Title: Thalassiosira pseudonana THAPSDRAFT_25840, Uncharacterized protein

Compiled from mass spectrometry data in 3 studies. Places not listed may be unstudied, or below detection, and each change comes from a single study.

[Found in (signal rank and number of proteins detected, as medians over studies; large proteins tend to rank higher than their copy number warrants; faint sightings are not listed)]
cultured cells [#120 of 2700 (3 studies, 45 to 320)]

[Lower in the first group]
high pCO2 low pH vs low pCO2 low pH, in Thalassiosira pseudonana CCMP1335 cell cultures grown in pH-stat: 9.9× (n=4)
high pCO2 low pH vs low pCO2 high pH, in Thalassiosira pseudonana CCMP1335 cell cultures grown in pH-stat: 9.6× (n=4)